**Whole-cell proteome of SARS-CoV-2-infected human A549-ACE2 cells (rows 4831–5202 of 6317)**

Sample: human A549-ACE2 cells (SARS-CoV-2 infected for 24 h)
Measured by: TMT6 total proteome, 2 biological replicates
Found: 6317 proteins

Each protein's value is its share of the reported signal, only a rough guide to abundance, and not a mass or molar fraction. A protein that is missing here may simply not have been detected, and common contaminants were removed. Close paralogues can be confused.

gene_name,protein_id,description,share (ppm)
TMEM14C,Q9P0S9,Transmembrane protein 14C,23
GPATCH2,Q9NW75,G patch domain-containing protein 2,23
CCND3,P30281,G1/S-specific cyclin-D3,23
CD58,B1AMW1,"CD58 antigen, (Lymphocyte function-associated antigen 3), isoform CRA_c",23
XPA,P23025,DNA repair protein complementing XP-A cells,23
NCAPH2,A0A0A6YYG7,Condensin-2 complex subunit H2,23
TAPT1,Q6NXT6,Transmembrane anterior posterior transformation protein 1 homolog,23
TOR4A,Q9NXH8,Torsin-4A,23
OGFOD2,Q6N063,2-oxoglutarate and iron-dependent oxygenase domain-containing protein 2,23
TBCC,Q15814,Tubulin-specific chaperone C,23
SIPA1L1,F5GYF8,Signal-induced proliferation-associated 1-like protein 1,23
RAB22A,Q9UL26,Ras-related protein Rab-22A,22
ZNF148,Q9UQR1,Zinc finger protein 148,22
SNRPD1,P62314,Small nuclear ribonucleoprotein Sm D1,22
ATL1,Q8WXF7,Atlastin-1,22
PAIP2,Q9BPZ3,Polyadenylate-binding protein-interacting protein 2,22
AMIGO2,Q86SJ2,Amphoterin-induced protein 2,22
MED27,A0A494C0K7,Cofactor required for Sp1 transcriptional activation subunit 8,22
PTPRA,P18433,Receptor-type tyrosine-protein phosphatase alpha,22
PSMG2,Q969U7,Proteasome assembly chaperone 2,22
SLC16A4,O15374,Monocarboxylate transporter 5,22
EXOSC1,B1AMU4,Exosome complex component CSL4,22
TAF7,Q15545,Transcription initiation factor TFIID subunit 7,22
KCTD3,Q9Y597,BTB/POZ domain-containing protein KCTD3,22
S100P,P25815,Protein S100-P,22
NAA20,A8MZB2,"N-acetyltransferase 5 (ARD1 homolog, S. cerevisiae), isoform CRA_a",22
UBXN4,Q92575,UBX domain-containing protein 4,22
SHB,Q15464,SH2 domain-containing adapter protein B,22
CTSS,P25774,Cathepsin S,22
E9PSI1,E9PSI1,Transmembrane 9 superfamily member,22
SUDS3,Q9H7L9,Sin3 histone deacetylase corepressor complex component SDS3,22
HGH1,Q9BTY7,Protein HGH1 homolog,22
AGO1,A0A6I8PTZ8,Protein argonaute-1,22
DPYSL3,Q14195,Dihydropyrimidinase-related protein 3,22
MAP3K21,Q5TCX8,Mitogen-activated protein kinase kinase kinase 21,22
PALD1,Q9ULE6,Paladin,22
MAP7D2,Q96T17,MAP7 domain-containing protein 2,22
STRA6,J3KQI6,Receptor for retinol uptake STRA6,22
TRAF7,Q6Q0C0,E3 ubiquitin-protein ligase TRAF7,22
IL6ST,P40189,Interleukin-6 receptor subunit beta,22
FHIP2A,Q5W0V3,FHF complex subunit HOOK interacting protein 2A,22
CDR2L,Q86X02,Cerebellar degeneration-related protein 2-like,22
APOBEC3C,Q9NRW3,DNA dC->dU-editing enzyme APOBEC-3C,22
SGSH,P51688,N-sulphoglucosamine sulphohydrolase,22
POLR1F,Q3B726,DNA-directed RNA polymerase I subunit RPA43,22
GATM,P50440,"Glycine amidinotransferase, mitochondrial",22
SLC23A2,Q9UGH3,Solute carrier family 23 member 2,22
NUDT18,Q6ZVK8,8-oxo-dGDP phosphatase NUDT18,22
UBR3,Q6ZT12,E3 ubiquitin-protein ligase UBR3,22
JADE3,Q92613,Protein Jade-3,22
GABARAP,H6UMI1,GABA type A receptor-associated protein,22
SUFU,Q9UMX1,Suppressor of fused homolog,22
AMFR,Q9UKV5,E3 ubiquitin-protein ligase AMFR,22
PTDSS2,Q9BVG9,Phosphatidylserine synthase 2,22
KCTD10,Q9H3F6,BTB/POZ domain-containing adapter for CUL3-mediated RhoA degradation protein 3,22
NECAP1,A0A1W2PR09,Adaptin ear-binding coat-associated protein 1,22
PHF23,I3L4Q4,PHD finger protein 23,22
AURKB,J3KTD6,Aurora kinase,22
TARBP2,Q15633,RISC-loading complex subunit TARBP2,22
PITPNM1,O00562,Membrane-associated phosphatidylinositol transfer protein 1,22
SMTN,A0A087WVP4,Smoothelin,22
SIL1,D6REA1,Nucleotide exchange factor SIL1,22
SEMA3C,Q99985,Semaphorin-3C,22
F2RL1,P55085,Proteinase-activated receptor 2,22
NR2C2,P49116,Nuclear receptor subfamily 2 group C member 2,22
MRPL42,J3KPP0,"39S ribosomal protein L42, mitochondrial",22
CEP250,Q9BV73,Centrosome-associated protein CEP250,22
PPP4R3B,Q5MIZ7,Serine/threonine-protein phosphatase 4 regulatory subunit 3B,22
MIEN1,Q9BRT3,Migration and invasion enhancer 1,22
FKRP,Q9H9S5,Ribitol 5-phosphate transferase FKRP,22
DHRS1,Q96LJ7,Dehydrogenase/reductase SDR family member 1,22
RPAP1,Q9BWH6,RNA polymerase II-associated protein 1,22
WDR81,A0A0J9YXM6,WD repeat-containing protein 81,22
DUS1L,J3QLE4,tRNA-dihydrouridine(16/17) synthase,21
UBE2E1,C9J2P0,Ubiquitin-conjugating enzyme E2 E1,21
ZNF346,D6RJ07,Zinc finger protein 346,21
ZHX2,Q9Y6X8,Zinc fingers and homeoboxes protein 2,21
PUM2,A0A0C4DG68,Pumilio homolog 2,21
IFT56,A0AVF1,Intraflagellar transport protein 56,21
EEF1AKMT2,Q5JPI9,EEF1A lysine methyltransferase 2,21
MED18,Q9BUE0,Mediator of RNA polymerase II transcription subunit 18,21
DYNLRB1,Q9NP97,Dynein light chain roadblock-type 1,21
SHFL,Q9NUL5,Shiftless antiviral inhibitor of ribosomal frameshifting protein,21
TRIM21,P19474,E3 ubiquitin-protein ligase TRIM21,21
UROD,A0A1B0GVZ4,Uroporphyrinogen decarboxylase,21
HMGA2,F5H2A4,High mobility group protein HMGI-C,21
BLTP3A,Q6BDS2,Bridge-like lipid transfer protein family member 3A,21
USP33,Q8TEY7,Ubiquitin carboxyl-terminal hydrolase 33,21
MAPRE3,Q9UPY8,Microtubule-associated protein RP/EB family member 3,21
MTSS2,Q765P7,Protein MTSS 2,21
FARP1,A0A1B0GV68,"FERM, ARHGEF and pleckstrin domain-containing protein 1",21
MRPS18B,Q9Y676,Small ribosomal subunit protein mS40,21
FADD,Q13158,FAS-associated death domain protein,21
TMEM11,P17152,"Transmembrane protein 11, mitochondrial",21
IVNS1ABP,Q9Y6Y0,Influenza virus NS1A-binding protein,21
GNPNAT1,G3V4W4,Glucosamine 6-phosphate N-acetyltransferase,21
ADGRL2,A0A6I8PIV6,Adhesion G protein-coupled receptor L2,21
TWNK,Q96RR1,Twinkle mtDNA helicase,21
SYNGR2,O43760,Synaptogyrin-2,21
ZNF618,Q5T7W0,Zinc finger protein 618,21
KBTBD4,Q9NVX7,Kelch repeat and BTB domain-containing protein 4,21
LRCH1,Q9Y2L9,Leucine-rich repeat and calponin homology domain-containing protein 1,21
MORF4L1,B3KTM8,Mortality factor 4-like protein 1,21
PARP12,Q9H0J9,Protein mono-ADP-ribosyltransferase PARP12,21
SLC35D1,Q9NTN3,Nucleotide sugar transporter SLC35D1,21
SNRNP27,Q8WVK2,U4/U6.U5 small nuclear ribonucleoprotein 27 kDa protein,21
LRCH4,O75427,Leucine-rich repeat and calponin homology domain-containing protein 4,21
PTMS,P20962,Parathymosin,21
GGCX,P38435,Vitamin K-dependent gamma-carboxylase,21
PRKAG2,A0A494C068,5'-AMP-activated protein kinase subunit gamma-2,21
HPS6,Q86YV9,BLOC-2 complex member HPS6,21
CPEB2,A0A5K1VW61,Cytoplasmic polyadenylation element-binding protein 2,21
HOOK1,Q9UJC3,Protein Hook homolog 1,21
MED6,A0A087WYL7,Mediator of RNA polymerase II transcription subunit 6,21
ING5,A0A1B0GW41,Inhibitor of growth protein 5,21
KLF16,Q9BXK1,Krueppel-like factor 16,21
SURF2,Q15527,Surfeit locus protein 2,21
CEP170B,J3KQR7,Centrosomal protein of 170 kDa protein B,21
SNX3,O60493,Sorting nexin-3,21
MT-ND4,P03905,NADH-ubiquinone oxidoreductase chain 4,21
ABI2,A0A0C4DG21,Abl interactor 2,21
HELZ,J3QS41,Probable helicase with zinc finger domain,21
DTX3L,Q8TDB6,E3 ubiquitin-protein ligase DTX3L,21
AADAT,Q8N5Z0,"Kynurenine/alpha-aminoadipate aminotransferase, mitochondrial",21
INPP5F,A0A3B3IRJ9,Phosphatidylinositide phosphatase SAC2,21
FBXL18,Q96ME1,F-box/LRR-repeat protein 18,21
SIAE,Q9HAT2,Sialate O-acetylesterase,21
RIOK3,B4E1Q4,Serine/threonine-protein kinase RIO3,21
DCAF6,Q58WW2,DDB1- and CUL4-associated factor 6,21
ITFG1,F5GXC5,T-cell immunomodulatory protein,20
USB1,Q9BQ65,U6 snRNA phosphodiesterase 1,20
MTR,Q99707,Methionine synthase,20
TMUB1,A0A590UJA9,Transmembrane and ubiquitin-like domain-containing protein 1,20
DCAF10,Q5QP82,DDB1- and CUL4-associated factor 10,20
NEIL2,Q969S2,Endonuclease 8-like 2,20
TLE1,Q04724,Transducin-like enhancer protein 1,20
ATXN3,A0A087X1A8,Ubiquitinyl hydrolase 1,20
HABP4,Q5JVS0,Intracellular hyaluronan-binding protein 4,20
RERE,Q9P2R6,Arginine-glutamic acid dipeptide repeats protein,20
SMARCAL1,Q9NZC9,SWI/SNF-related matrix-associated actin-dependent regulator of chromatin subfamily A-like protein 1,20
TBC1D14,B9A071,TBC1 domain family member 14,20
TMBIM1,B4DUD2,Protein lifeguard 3,20
GNPTAB,Q3T906,N-acetylglucosamine-1-phosphotransferase subunits alpha/beta,20
SLC20A1,Q8WUM9,Sodium-dependent phosphate transporter 1,20
PGS1,K7EJP6,CDP-diacylglycerol--glycerol-3-phosphate 3-phosphatidyltransferase,20
TASP1,Q5JWM4,Threonine aspartase 1,20
HOOK2,Q96ED9,Protein Hook homolog 2,20
COG8,B4DYU2,Conserved oligomeric Golgi complex subunit 8,20
NRBF2,Q96F24,Nuclear receptor-binding factor 2,20
SLC25A44,E9PGQ0,Solute carrier family 25 member 44,20
RNF13,O43567,E3 ubiquitin-protein ligase RNF13,20
WWP1,Q9H0M0,NEDD4-like E3 ubiquitin-protein ligase WWP1,20
TRAF3IP1,Q8TDR0,TRAF3-interacting protein 1,20
KDM6A,A0A087X0R0,Lysine-specific demethylase 6A,20
PUS7L,Q9H0K6,Pseudouridylate synthase PUS7L,20
PYCR3,A0A0A0MQS1,Pyrroline-5-carboxylate reductase,20
HMCES,D6R9T3,Abasic site processing protein HMCES,20
GDE1,Q9NZC3,Glycerophosphodiester phosphodiesterase 1,20
COX7C,D6R9Z7,Cytochrome c oxidase polypeptide VIIc,20
SNRPC,A0A0A0MRR7,U1 small nuclear ribonucleoprotein C,20
PPP3R1,D3YTA9,Calcineurin subunit B type 1,20
RASSF8,Q8NHQ8,Ras association domain-containing protein 8,20
MRPL55,Q7Z7F7,Large ribosomal subunit protein mL55,20
ATP5F1D,P30049,"ATP synthase F(1) complex subunit delta, mitochondrial",20
CGN,Q9P2M7,Cingulin,20
TMEM259,A0A0A0MTU3,Membralin,20
INPP4B,E7EQN9,"Phosphatidylinositol-3,4-bisphosphate 4-phosphatase",20
WWC3,Q9ULE0,Protein WWC3,20
RLIM,Q9NVW2,E3 ubiquitin-protein ligase RLIM,20
STK11IP,Q8N1F8,Serine/threonine-protein kinase 11-interacting protein,20
SLC30A5,Q8TAD4,Proton-coupled zinc antiporter SLC30A5,20
PALMD,Q9NP74,Palmdelphin,20
SAR1A,H0Y5E8,GTP-binding protein SAR1a,20
ATPAF1,A8MRA7,ATP synthase mitochondrial F1 complex assembly factor 1,20
VPS13B,Q7Z7G8,Intermembrane lipid transfer protein VPS13B,20
DGUOK,Q16854,"Deoxyguanosine kinase, mitochondrial",20
TOE1,Q96GM8,Target of EGR1 protein 1,20
RAB5B,P61020,Ras-related protein Rab-5B,20
VPS41,P49754,Vacuolar protein sorting-associated protein 41 homolog,20
CST3,P01034,Cystatin-C,20
CYB5R4,Q7L1T6,Cytochrome b5 reductase 4,20
IGF2BP2,F8W930,Insulin-like growth factor 2 mRNA-binding protein 2,20
FXYD2,P54710,Sodium/potassium-transporting ATPase subunit gamma,20
GPT2,Q8TD30,Alanine aminotransferase 2,20
ZNF787,Q6DD87,Zinc finger protein 787,20
CHP1,Q99653,Calcineurin B homologous protein 1,20
ADGRG1,A0A5F9ZH94,ADGRG1 C-terminal fragment,20
RABEPK,Q7Z6M1,Rab9 effector protein with kelch motifs,20
MCUB,Q9NWR8,"Calcium uniporter regulatory subunit MCUb, mitochondrial",19
AUH,Q13825,"Methylglutaconyl-CoA hydratase, mitochondrial",19
RPS6KB2,Q9UBS0,Ribosomal protein S6 kinase beta-2,19
ALKBH4,Q9NXW9,Alpha-ketoglutarate-dependent dioxygenase alkB homolog 4,19
DAPK3,O43293,Death-associated protein kinase 3,19
PTP4A2,Q12974,Protein tyrosine phosphatase type IVA 2,19
C12orf43,F5H7W8,Protein CUSTOS,19
GINS3,Q9BRX5,DNA replication complex GINS protein PSF3,19
CNNM4,Q6P4Q7,Metal transporter CNNM4,19
FRG1,Q14331,Protein FRG1,19
SLC25A19,Q9HC21,Mitochondrial thiamine pyrophosphate carrier,19
MTX3,Q5HYI7,Metaxin-3,19
RFK,Q969G6,Riboflavin kinase,19
TSPYL1,Q9H0U9,Testis-specific Y-encoded-like protein 1,19
ZNF318,Q5VUA4,Zinc finger protein 318,19
SGTB,D6RFW1,Small glutamine-rich tetratricopeptide repeat-containing protein beta,19
ABHD11,Q8NFV4,sn-1-specific diacylglycerol lipase ABHD11,19
LRCH3,Q96II8,DISP complex protein LRCH3,19
LGALS3BP,Q08380,Galectin-3-binding protein,19
AP4B1,Q9Y6B7,AP-4 complex subunit beta-1,19
FBXO28,Q9NVF7,F-box only protein 28,19
MARVELD2,A0A0G2JN23,MARVEL domain-containing protein 2,19
APLP2,Q06481,Amyloid beta precursor like protein 2,19
SLC35A2,P78381,UDP-galactose translocator,19
EXOSC5,Q9NQT4,Exosome complex component RRP46,19
ENY2,Q9NPA8,Transcription and mRNA export factor ENY2,19
CACUL1,Q86Y37,CDK2-associated and cullin domain-containing protein 1,19
AFAP1L2,Q8N4X5,Actin filament-associated protein 1-like 2,19
CCDC127,Q96BQ5,Coiled-coil domain-containing protein 127,19
ARFRP1,Q13795,ADP-ribosylation factor-related protein 1,19
CASP6,P55212,Caspase-6,19
GAL3ST1,Q99999,Galactosylceramide sulfotransferase,19
CCNA2,P20248,Cyclin-A2,19
PDCL,Q13371,Phosducin-like protein,19
MIF4GD,A9UHW6,MIF4G domain-containing protein,19
PIP5K1A,A6PW57,Phosphatidylinositol 4-phosphate 5-kinase type-1 alpha,19
QPCTL,A0A7I2V5X1,Glutaminyl-peptide cyclotransferase-like protein,19
ASRGL1,Q7L266,Isoaspartyl peptidase/L-asparaginase,19
SMURF2,Q9HAU4,E3 ubiquitin-protein ligase SMURF2,19
PPP2R5C,H0YJ75,Serine/threonine-protein phosphatase 2A 56 kDa regulatory subunit gamma isoform,19
ELF1,A0A0U1RRL5,ETS-related transcription factor Elf-1,19
TADA1,Q96BN2,Transcriptional adapter 1,19
DYRK1A,A0A2R8Y6I6,Dual-specificity kinase,19
LPIN1,Q14693,Phosphatidate phosphatase LPIN1,19
DDX3Y,O15523,ATP-dependent RNA helicase DDX3Y,19
TMX4,Q9H1E5,Thioredoxin-related transmembrane protein 4,19
TMEM161A,K7EPA3,Transmembrane protein 161A,19
IFT172,A0A6Q8PGJ2,Intraflagellar transport protein 172 homolog,19
COX5A,H3BNX8,Cytochrome c oxidase polypeptide Va,19
TBXAS1,A0A0A0MSK3,"HCG14925, isoform CRA_b",19
THUMPD2,Q9BTF0,U6 snRNA (guanine-N(2))-methyltransferase THUMPD2,19
CDC20,Q12834,Cell division cycle protein 20 homolog,19
P3H2,Q8IVL5,Prolyl 3-hydroxylase 2,19
GEMIN2,A0A3B3IU42,Gem-associated protein 2,19
ALAD,P13716,Delta-aminolevulinic acid dehydratase,19
PI4KB,A0A0B4J1S8,Phosphatidylinositol 4-kinase beta,18
TFDP1,F5H452,Transcription factor Dp-1,18
JUND,P17535,Transcription factor JunD,18
TOMM22,Q9NS69,Mitochondrial import receptor subunit TOM22 homolog,18
ADGRG2,Q8IZP9,Adhesion G-protein coupled receptor G2,18
PSEN1,P49768,Presenilin-1,18
CLSPN,E7ESG2,Claspin,18
MAN2B1,O00754,Lysosomal alpha-mannosidase,18
Mgu,P10746,Uroporphyrinogen-III synthase,18
SOWAHC,Q53LP3,Ankyrin repeat domain-containing protein SOWAHC,18
MRS2,A0A0A0MQX2,Magnesium transporter,18
ZFP64,Q9NTW7,Zinc finger protein 64,18
SMG5,Q9UPR3,Nonsense-mediated mRNA decay factor SMG5,18
SIAH2,O43255,E3 ubiquitin-protein ligase SIAH2,18
P3R3URF-PIK3R3,F6TDL0,P3R3URF-PIK3R3 readthrough,18
CEP112,F5GYE8,Centrosomal protein of 112 kDa,18
FAM76A,E9PQL1,Protein FAM76A,18
ARL13B,Q3SXY8,ADP-ribosylation factor-like protein 13B,18
RBFA,Q8N0V3,"Putative ribosome-binding factor A, mitochondrial",18
GABRA5,P31644,Gamma-aminobutyric acid receptor subunit alpha-5,18
B4DLN1,B4DLN1,"cDNA FLJ60124, highly similar to Mitochondrial dicarboxylate carrier",18
CD81,A6NMH8,Tetraspanin,18
ESS2,Q96DF8,Splicing factor ESS-2 homolog,18
CAMSAP3,Q9P1Y5,Calmodulin-regulated spectrin-associated protein 3,18
MYO5C,Q9NQX4,Unconventional myosin-Vc,18
USP28,Q96RU2,Ubiquitin carboxyl-terminal hydrolase 28,18
ARHGEF16,Q5VV41,Rho guanine nucleotide exchange factor 16,18
TCF20,Q9UGU0,Transcription factor 20,18
RHOF,Q9HBH0,Rho-related GTP-binding protein RhoF,18
AZI2,Q9H6S1,5-azacytidine-induced protein 2,18
AKT1,P31749,RAC-alpha serine/threonine-protein kinase,18
RXRB,A0A0G2JKR7,Retinoic acid receptor RXR-beta,18
TRADD,Q15628,Tumor necrosis factor receptor type 1-associated DEATH domain protein,18
DCBLD1,Q8N8Z6,"Discoidin, CUB and LCCL domain-containing protein 1",18
ARHGEF40,Q8TER5,Rho guanine nucleotide exchange factor 40,18
RAD17,A0A0G2JPT5,Cell cycle checkpoint protein RAD17,18
TTF2,Q9UNY4,Transcription termination factor 2,18
SLC11A2,A0A2R8YD71,Natural resistance-associated macrophage protein 2,18
RPAP2,Q8IXW5,Putative RNA polymerase II subunit B1 CTD phosphatase RPAP2,18
FBXO4,D6RAJ6,F-box only protein 4,18
DROSHA,Q9NRR4,Ribonuclease 3,18
CRIM1,Q9NZV1,Cysteine-rich motor neuron 1 protein,18
NKIRAS2,H7BXP1,NF-kappa-B inhibitor-interacting Ras-like protein 2,18
IQSEC2,A0A1W2PR28,IQ motif and SEC7 domain-containing protein 2,18
PIK3CB,P42338,"Phosphatidylinositol 4,5-bisphosphate 3-kinase catalytic subunit beta isoform",18
PLXNA1,Q9UIW2,Plexin-A1,18
CCDC97,Q96F63,Coiled-coil domain-containing protein 97,18
KHK,P50053,Ketohexokinase,18
AAGAB,Q6PD74,Alpha- and gamma-adaptin-binding protein p34,18
RNF114,Q9Y508,E3 ubiquitin-protein ligase RNF114,18
GTPBP3,Q969Y2,"5-taurinomethyluridine-[tRNA] synthase subunit GTPB3, mitochondrial",18
TNPO2,O14787,Transportin-2,18
GJA1,P17302,Gap junction alpha-1 protein,18
PPP1R12B,O60237,Protein phosphatase 1 regulatory subunit 12B,18
SCAMP2,O15127,Secretory carrier-associated membrane protein 2,18
RIPOR1,A0A0A0MTL6,Rho family-interacting cell polarization regulator 1,18
PCMTD1,Q96MG8,Protein-L-isoaspartate O-methyltransferase domain-containing protein 1,18
NFATC2IP,Q8NCF5,NFATC2-interacting protein,18
SMAD5,Q99717,Mothers against decapentaplegic homolog 5,18
TMEM30A,Q9NV96,Cell cycle control protein 50A,18
DHX34,Q14147,Probable ATP-dependent RNA helicase DHX34,18
ARL2BP,H3BM52,ADP-ribosylation factor-like protein 2-binding protein,18
TRAM2,Q15035,Translocating chain-associated membrane protein 2,18
ERI3,A0A3B3ISV9,ERI1 exoribonuclease 3,18
NDUFS6,O75380,"NADH dehydrogenase [ubiquinone] iron-sulfur protein 6, mitochondrial",18
WDR76,A0A0C4DFX7,WD repeat-containing protein 76,18
GBP2,P32456,Guanylate-binding protein 2,18
ARMC9,A0A2Q3DP09,LisH domain-containing protein ARMC9,18
CNNM3,Q8NE01,Metal transporter CNNM3,18
DPH1,Q9BZG8,2-(3-amino-3-carboxypropyl)histidine synthase subunit 1,18
PLD2,O14939,Phospholipase D2,18
MIER1,Q8N108,Mesoderm induction early response protein 1,18
PEX13,Q92968,Peroxisomal membrane protein PEX13,17
GRB7,Q14451,Growth factor receptor-bound protein 7,17
ZBTB7A,O95365,Zinc finger and BTB domain-containing protein 7A,17
FER,P16591,Tyrosine-protein kinase Fer,17
ALDH1A3,P47895,Retinaldehyde dehydrogenase 3,17
SEZ6L2,A0A087WYL5,Seizure 6-like protein 2,17
POLR1D,P0DPB6,DNA-directed RNA polymerases I and III subunit RPAC2,17
CERS5,Q8N5B7,Ceramide synthase 5,17
H2AZ1,P0C0S5,Histone H2A.Z,17
GPC6,Q9Y625,Glypican-6,17
PEA15,Q15121,Astrocytic phosphoprotein PEA-15,17
RAP2C,Q9Y3L5,Ras-related protein Rap-2c,17
TTC17,Q96AE7,Tetratricopeptide repeat protein 17,17
CLN3,A0A1B0GUX3,Battenin,17
RPA3,B5MC59,Replication protein A 14 kDa subunit,17
PAFAH2,Q99487,"Platelet-activating factor acetylhydrolase 2, cytoplasmic",17
INTS8,Q75QN2,Integrator complex subunit 8,17
TPRKB,Q9Y3C4,EKC/KEOPS complex subunit TPRKB,17
TRIM32,Q13049,E3 ubiquitin-protein ligase TRIM32,17
TTC7A,Q9ULT0,Tetratricopeptide repeat protein 7A,17
PAN3,Q58A45,PAN2-PAN3 deadenylation complex subunit PAN3,17
CSTB,P04080,Cystatin-B,17
FAM8A1,Q9UBU6,Protein FAM8A1,17
FAM133B,G3XAI9,Protein FAM133B,17
USP22,Q9UPT9,Ubiquitin carboxyl-terminal hydrolase 22,17
GXYLT1,Q4G148,Glucoside xylosyltransferase 1,17
ZMIZ1,Q9ULJ6,Zinc finger MIZ domain-containing protein 1,17
CTSC,A0A7I2V2Q8,Dipeptidyl peptidase 1,17
PCNT,O95613,Pericentrin,17
GPN3,Q9UHW5,GPN-loop GTPase 3,17
RAB4B,P61018,Ras-related protein Rab-4B,17
RING1,Q06587,E3 ubiquitin-protein ligase RING1,17
CXXC1,A0A669KB29,CXXC-type zinc finger protein 1,17
PTPN14,Q15678,Tyrosine-protein phosphatase non-receptor type 14,17
TSPO,P30536,Translocator protein,17
ASAP2,O43150,"Arf-GAP with SH3 domain, ANK repeat and PH domain-containing protein 2",17
RBM7,J3KPD3,"RNA binding motif protein 7, isoform CRA_c",17
IRAK4,Q9NWZ3,Interleukin-1 receptor-associated kinase 4,17
PCIF1,Q9H4Z3,mRNA (2'-O-methyladenosine-N(6)-)-methyltransferase,17
ABL2,P42684,Tyrosine-protein kinase ABL2,17
SMAP2,A0A087WV97,Stromal membrane-associated protein 2,17
FZD7,O75084,Frizzled-7,17
MPP2,A0A0A0MRU0,MAGUK p55 subfamily member 2,17
MTMR12,Q9C0I1,Myotubularin-related protein 12,17
PDRG1,Q9NUG6,p53 and DNA damage-regulated protein 1,17
GEMIN6,Q8WXD5,Gem-associated protein 6,17
SEC14L2,O76054,SEC14-like protein 2,17
ZKSCAN1,P17029,Zinc finger protein with KRAB and SCAN domains 1,17
RALGAPA2,H7C1F9,Ral GTPase-activating protein subunit alpha-2,17
ERRFI1,Q9UJM3,ERBB receptor feedback inhibitor 1,17
UQCC2,Q5TAQ0,Mitochondrial nucleoid factor 1,17
ALKBH2,F5GZZ0,DNA oxidative demethylase ALKBH2,17
BMP2K,Q9NSY1,BMP-2-inducible protein kinase,17
CTH,P32929,Cystathionine gamma-lyase,17
RGS20,O76081,Regulator of G-protein signaling 20,17
MB21D2,Q8IYB1,Nucleotidyltransferase MB21D2,17
MBNL1,A0A0A0MQX8,Muscleblind-like protein 1,17